# Homo sapiens LAMA4 – Laminin subunit alpha-4 (entries 1 to 251 of 502)

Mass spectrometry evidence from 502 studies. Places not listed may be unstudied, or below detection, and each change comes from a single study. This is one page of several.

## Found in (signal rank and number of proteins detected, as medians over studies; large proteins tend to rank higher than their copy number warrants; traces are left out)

decidua: no. 28 of 1900 (1 study)
midbrain organoids: no. 93 of 6300 (1 study)
visceral adipose tissue: no. 67 of 2300 (3 studies, 63 to 140)
umbilical artery: no. 37 of 500 (1 study)
synovial membrane: no. 140 of 7000 (1 study)
dermal microvascular endothelial cells: no. 150 of 6500 (1 study)
lymph: no. 32 of 250 (1 study)
placental villi: no. 120 of 3200 (1 study)
subcutaneous adipose tissue: no. 120 of 3100 (4 studies, 55 to 190)
placental villi (Homo sapiens with Zika virus): no. 120 of 3200 (1 study)
vestibular schwannoma: no. 58 of 530 (1 study)
gastric tumor stroma: no. 110 of 1500 (1 study)
3D bone model: no. 160 of 3300 (1 study)
nasal mucosa: no. 150 of 2400 (2 studies, 90 to 220)
mammary gland: no. 100 of 950 (1 study)
thoracic aorta: no. 290 of 6800 (1 study)
internal thoracic artery endothelial cells: no. 200 of 3000 (1 study)
uterosacral ligament: no. 110 of 870 (1 study)
trigeminal ganglion: no. 180 of 2300 (1 study)
sural nerve: no. 120 of 920 (1 study)
breast: no. 210 of 2600 (5 studies, 130 to 800)
lung fibroblasts on scaffold: no. 81 of 390 (1 study)
adipocytes: no. 260 of 3700 (2 studies, 220 to 300)
endothelial cells: no. 280 of 4300 (1 study)
pancreatic neuroendocrine neoplasm: no. 360 of 7000 (1 study)
iPSC-derived cardioids: no. 300 of 4600 (1 study)
lymph node perfusate: no. 190 of 1500 (1 study)
coronary artery: no. 150 of 880 (1 study)
urinary bladder: no. 290 of 3100 (2 studies, 280 to 290)
pleura: no. 440 of 5500 (1 study)
colon submucosa/wall: no. 320 of 3000 (1 study)
endothelial colony forming cells: no. 540 of 8300 (1 study)
paraganglioma: no. 350 of 3500 (1 study)
tumor: no. 480 of 6200 (1 study)
craniopharyngioma: no. 370 of 3600 (1 study)
outer annulus fibrosus: no. 240 of 1500 (1 study)
differentiated neural progenitor cells: no. 530 of 5900 (1 study)
temporal artery: no. 460 of 4200 (1 study)
peripheral nerve: no. 150 of 450 (1 study)
blood outgrowth endothelial cells: no. 660 of 8300 (1 study)
foreskin fibroblasts: no. 630 of 7200 (1 study)
iris: no. 390 of 2800 (1 study)
myospheres: no. 390 of 2500 (1 study)
iPSC-derived endothelial cells: no. 650 of 6700 (1 study)
dermis: no. 340 of 1800 (2 studies, 150 to 530)
thyroid: no. 360 of 1900 (2 studies, 250 to 460)
osteoblasts: no. 690 of 7100 (1 study)
ovarian carcinoma: no. 550 of 4400 (1 study)
placenta barrier model: no. 710 of 7000 (1 study)
thyroid gland: no. 570 of 4100 (2 studies, 390 to 750)
pancreatic tumor: no. 640 of 5100 (4 studies, 230 to 820)
colon: no. 610 of 4300 (8 studies, middle half 500 to 1300)
HFFF2 cells: no. 750 of 6700 (1 study)
left atrial appendage: no. 430 of 2200 (1 study)
metastatic pancreatic ductal adenocarcinoma tumor: no. 800 of 7000 (1 study)
occipital artery: no. 620 of 4200 (1 study)
articular cartilage: no. 620 of 3800 (2 studies, 270 to 970)
appendix: no. 460 of 2000 (1 study)
left ventricle: no. 730 of 5000 (5 studies, 430 to 1600)
mitral valve: no. 450 of 1900 (2 studies, 380 to 530)
gastric tumor tissue immune cells: no. 430 of 1600 (1 study)
pericytes: no. 870 of 6500 (1 study)
colon mucosa: no. 660 of 3700 (4 studies, 320 to 1300)
inner limiting membrane: no. 280 of 670 (1 study)
arterial media: no. 290 of 670 (1 study)
olfactory mucosa: no. 640 of 3300 (1 study)
pancreatic tumor stroma: no. 500 of 1900 (1 study)
pericytes (Homo sapiens with Severe acute respiratory syndrome coronavirus 2): no. 920 of 6500 (1 study)
aortic endothelial cells: no. 900 of 6100 (2 studies, 560 to 1200)
skin: no. 680 of 3400 (9 studies, middle half 390 to 970)
fibroblasts (Homo sapiens with Murine respirovirus): no. 990 of 7300 (1 study)
ARPE-19 cells: no. 1100 of 8300 (1 study)
cardiac endothelial cells: no. 1100 of 8400 (1 study)
cancer-associated fibroblasts: no. 950 of 6400 (1 study)
lymph node: no. 540 of 2000 (1 study)
kidney tubulointerstitium: no. 1000 of 6800 (1 study)
carotid artery: no. 580 of 2200 (1 study)
pericytes (Homo sapiens with Human immunodeficiency virus 1 with Severe acute respiratory syndrome coronavirus 2): no. 1000 of 6500 (1 study)
myocardium: no. 670 of 2800 (1 study)
heart: no. 740 of 3500 (4 studies, 690 to 860)
interventricular septum: no. 940 of 5400 (1 study)
HUVEC: no. 1100 of 6500 (5 studies, 830 to 4000)
liver endothelial cells: no. 1200 of 8400 (1 study)
esophagus: no. 1000 of 5800 (3 studies, 320 to 1700)
prostate: no. 680 of 2500 (4 studies, 160 to 4700)
heart left ventricle: no. 770 of 3100 (5 studies, 450 to 1300)
right atrium: no. 1000 of 5200 (2 studies, 960 to 1100)
iPSC-derived astrocytes: no. 1200 of 6900 (2 studies, 540 to 1800)
epiretinal membrane: no. 470 of 1200 (1 study)
colon organoids: no. 1200 of 7500 (1 study)
carotid atherosclerotic plaque: no. 950 of 4400 (1 study)
ileum: no. 860 of 3500 (1 study)
lung endothelial cells: no. 1300 of 8500 (1 study)
fibroblastic foci: no. 760 of 2700 (1 study)
left atrium: no. 1100 of 5300 (1 study)
metastatic tumor: no. 670 of 2100 (1 study)
right atrial appendage: no. 930 of 3900 (1 study)
dermal lymphatic endothelial cells: no. 1000 of 4600 (1 study)
MD55A3 cells: no. 1300 of 7700 (1 study)
bile duct: no. 1000 of 4600 (1 study)
WM239A cells: no. 1300 of 7200 (1 study)
medulloblastoma: no. 1300 of 7700 (2 studies, 1300 to 1400)
DKFZ-BT66 cells: no. 1200 of 5700 (1 study)
kidney endothelial cells: no. 1400 of 8500 (1 study)
brain endothelial cells: no. 1400 of 8500 (1 study)
lung: no. 880 of 3100 (11 studies, middle half 580 to 1300)
astrocytes (Homo sapiens with Severe acute respiratory syndrome coronavirus 2): no. 1200 of 5600 (1 study)
left ventricle myocardium: no. 830 of 2700 (2 studies, 770 to 900)
MRC-5 cells: no. 1100 of 4700 (2 studies)
mesenchymal stem cells: no. 1300 of 6300 (3 studies, 720 to 3600)
HFFF-TERT fibroblasts (Homo sapiens with Human betaherpesvirus 5): no. 1300 of 6200 (1 study)
medulloblastoma tumor: no. 1500 of 8300 (1 study)
exocrine pancreas parenchyma: no. 810 of 2500 (1 study)
skull: no. 1100 of 4200 (2 studies, 480 to 1700)
femoral artery: no. 1000 of 3600 (1 study)
coronary artery smooth muscle cells: no. 1000 of 3800 (1 study)
urine: no. 770 of 2100 (6 studies, 470 to 1100)
blood platelets: no. 1000 of 3700 (2 studies, 450 to 1600)
astrocytes: no. 1300 of 5600 (1 study)
mesangial cells: no. 1400 of 6800 (1 study)
alveolar type 2 epithelial cells: no. 890 of 2600 (1 study)
glioblastoma: no. 1400 of 6400 (3 studies, 410 to 2000)
cardiac organoids: no. 1300 of 5200 (2 studies, 1200 to 1300)
liver metastasis: no. 1500 of 7000 (1 study)
lentoid bodies: no. 1700 of 8700 (1 study)
head and neck squamous cell carcinoma tumor: no. 1700 of 9200 (1 study)
astrocytes (Homo sapiens with Human immunodeficiency virus 1 with Severe acute respiratory syndrome coronavirus 2): no. 1400 of 5600 (1 study)
meninges: no. 970 of 2800 (2 studies, 600 to 1300)
adrenal medulla: no. 910 of 2400 (1 study)
right ventricle myocardium: no. 960 of 2600 (1 study)
pancreatic stroma: no. 840 of 2000 (1 study)
aortic valve: no. 1200 of 3800 (1 study)
liver: no. 1300 of 4800 (9 studies, middle half 1100 to 2200)
MRC-5 cells (Homo sapiens with Simian adenovirus Y25 with Severe acute respiratory syndrome coronavirus 2): no. 1500 of 5900 (1 study)
meningioma: no. 780 of 1600 (2 studies, 220 to 1300)
lung microvascular endothelial cells: no. 1400 of 4600 (1 study)
EA.hy926 cells: no. 1800 of 7900 (2 studies, 1100 to 2500)
sonicate fluid: no. 1100 of 2700 (1 study)
hTERT RPE-1 cells: no. 1300 of 3800 (1 study)
cultured adipocytes: no. 1600 of 6000 (1 study)
pancreas: no. 1600 of 5500 (4 studies, 1100 to 3100)
umbilical vein endothelial cells: no. 1600 of 5600 (4 studies, 810 to 2700)
coronary artery endothelial cells: no. 1400 of 3900 (4 studies, 630 to 2300)
drain fluid: no. 780 of 1300 (1 study)
lung tumor: no. 1700 of 5700 (4 studies, 1200 to 2700)
Burkitt lymphoma tumor: no. 1500 of 4900 (1 study)
intestine: no. 1000 of 2200 (1 study)
skeletal muscle: no. 1200 of 2800 (10 studies, middle half 980 to 1600)
skeletal muscle myotubes: no. 1300 of 3300 (1 study)
cerebrospinal fluid: no. 810 of 1200 (1 study)
skeletal muscle fibers: no. 1100 of 2400 (3 studies, 1100 to 1700)
K029A cells: no. 1800 of 6300 (1 study)
colorectal tumor: no. 1500 of 4000 (5 studies, 390 to 2100)
DKFZ-BT40 cells: no. 1800 of 5600 (1 study)
gingival fibroblasts (Homo sapiens with Human alphaherpesvirus 1): no. 1700 of 5200 (1 study)
NUGC cells: no. 1100 of 2200 (1 study)
skull bone marrow: no. 1600 of 4300 (1 study)
adrenal gland: no. 1900 of 6300 (3 studies, 780 to 1900)
muscle-tendon tissue: no. 1300 of 3000 (1 study)
SGBS preadipocytes: no. 1200 of 2600 (1 study)
breast tumor: no. 1500 of 3700 (6 studies, 770 to 2500)
stem cell-derived cardiomyocyte aggregates: no. 1500 of 4000 (1 study)
ovarian tumor: no. 2100 of 7300 (3 studies, 750 to 2400)
fibroblasts: no. 2100 of 7300 (3 studies, 1100 to 5000)
surgical drain fluid: no. 1000 of 1700 (1 study)
pancreatic islets: no. 1900 of 5800 (2 studies, 1700 to 2000)
exocrine pancreas: no. 2000 of 6700 (1 study)
kidney: no. 1600 of 4200 (4 studies, 1300 to 1800)
fibroblasts (Homo sapiens with Human betaherpesvirus 5): no. 2100 of 6900 (1 study)
kidney cortex: no. 2000 of 6200 (1 study)
choroid plexus organoids: no. 2000 of 6300 (1 study)
gastric tumor tissue: no. 990 of 1500 (1 study)
pancreatic tumor epithelium: no. 1400 of 3200 (1 study)
1BR3-hTERT cells: no. 2200 of 7400 (1 study)
kidney organoids: no. 1600 of 3500 (1 study)
iPSC-derived astrocytes (Homo sapiens with JC polyomavirus): no. 2300 of 7600 (1 study)
high-grade glioma: no. 1600 of 3500 (2 studies, 1200 to 1900)
diffuse intrinsic pontine glioma cells: no. 1600 of 3800 (1 study)
brown adipocytes: no. 1500 of 3100 (1 study)
brain microvascular endothelial cells: no. 1900 of 4900 (5 studies, 700 to 3100)
pelvis: no. 2000 of 5400 (1 study)
bone marrow mesenchymal stem cells: no. 2000 of 5500 (2 studies, 1900 to 2100)
proximal colon: no. 1100 of 1600 (1 study)
distal colon: no. 1100 of 1600 (1 study)
pheochromocytoma cells: no. 1700 of 3600 (1 study)
oral squamous cell carcinoma: no. 1900 of 4600 (1 study)
Merkel cell carcinoma xenograft tumor (Homo sapiens with Mus musculus): no. 2900 of 11000 (1 study)
cholangiocytes: no. 2400 of 7500 (1 study)
amniotic fluid: no. 1200 of 1800 (1 study)
BJ fibroblasts: no. 1400 of 2500 (1 study)
melanoma: no. 2500 of 7400 (2 studies, 780 to 4200)
type 1 skeletal muscle fibers: no. 1300 of 1900 (1 study)
HFFF-TERT fibroblasts (Homo sapiens with human cytomegalovirus): no. 2600 of 7300 (1 study)
type 2 skeletal muscle fibers: no. 1300 of 1900 (1 study)
glomeruli: no. 1900 of 3800 (2 studies, 930 to 2800)
liver sinusoidal endothelial cells: no. 2500 of 6800 (1 study)
dermal fibroblasts: no. 2300 of 5800 (6 studies, 170 to 3000)
transplanted colon organoids: no. 2100 of 4700 (1 study)
vertebra: no. 2400 of 5700 (1 study)
soleus muscle: no. 1900 of 3600 (1 study)
glioblastoma tumor: no. 1800 of 3100 (1 study)
prefrontal cortex: no. 3000 of 8500 (1 study)
cardiac microtissue: no. 1900 of 3300 (1 study)
WI-38 cells: no. 1700 of 2500 (1 study)
dental pulp stem cells: no. 2200 of 4400 (1 study)
melanoma tumor: no. 1800 of 2700 (1 study)
platelets: no. 2000 of 3500 (5 studies, 1300 to 2100)
myotubes: no. 1700 of 2500 (1 study)
HFFF2 cells (Homo sapiens with Human betaherpesvirus 5): no. 2900 of 6800 (1 study)
kidney tubules: no. 2600 of 5000 (1 study)
Tig120 fibroblasts: no. 2200 of 3500 (1 study)
renal proximal tubular epithelial cells: no. 3200 of 7500 (1 study)
olfactory bulb: no. 2200 of 3300 (1 study)
renal proximal tubular epithelial cells (Homo sapiens with BK polyomavirus): no. 3300 of 7500 (1 study)
osteosarcoma cells: no. 3200 of 7100 (1 study)
bone marrow stromal stem cells: no. 2300 of 3700 (1 study)
synovial fibroblasts: no. 2900 of 6000 (1 study)
white matter: no. 3200 of 6900 (1 study)
valve interstitial cells: no. 3400 of 7600 (1 study)
skin fibroblasts: no. 2400 of 3800 (5 studies, 1500 to 2900)
iPSC-derived cardiomyocytes: no. 3200 of 6300 (2 studies, 2700 to 3700)
brainstem: no. 2600 of 4000 (1 study)
Calu-3 cells (Homo sapiens with Severe acute respiratory syndrome coronavirus 2): no. 3500 of 7500 (2 studies, 1700 to 5300)
colon goblet cells: no. 3300 of 6800 (1 study)
jejunal mucosa: no. 3300 of 6400 (1 study)
tonsil: no. 2900 of 5000 (1 study)
A375 cells: no. 3100 of 5700 (8 studies, middle half 2200 to 3600)
cerebral organoids: no. 3400 of 6800 (2 studies, 2200 to 4600)
colorectal adenoma: no. 3000 of 5200 (2 studies, 2800 to 3200)
HFF-1 cells: no. 3100 of 5400 (1 study)
DAOY cells: no. 3500 of 7000 (1 study)
pelvis bone marrow: no. 3100 of 5500 (1 study)
brain: no. 3200 of 5700 (2 studies, 2900 to 3500)
giant cell tumor of bone cells: no. 3600 of 7000 (1 study)
embryoid bodies: no. 4100 of 9000 (1 study)
peripheral blood mononuclear cells: no. 3600 of 6300 (1 study)
MelJuSo cells: no. 3900 of 6700 (1 study)
U251 cells: no. 3500 of 5400 (1 study)
anterior lens capsule: no. 3600 of 5500 (1 study)
1321N1 cells: no. 5000 of 11000 (1 study)
A-498 cells: no. 4200 of 7400 (1 study)
HFF-1 cells (Homo sapiens with Human betaherpesvirus 5): no. 3500 of 5100 (1 study)
hippocampus: no. 3600 of 5300 (1 study)
embryonic stem cells: no. 4700 of 9000 (1 study)
vertebra bone marrow: no. 3700 of 5400 (1 study)
substantia nigra: no. 3600 of 5200 (1 study)
BT-549 cells: no. 4200 of 7000 (1 study)
HCT116 cells: no. 4800 of 8800 (2 studies, 4100 to 5500)
TIG-3 cells: no. 4200 of 6700 (1 study)
HT-1080 cells: no. 4700 of 8500 (2 studies, 4400 to 5100)
cerebral cortex: no. 4200 of 6200 (2 studies, 3800 to 4600)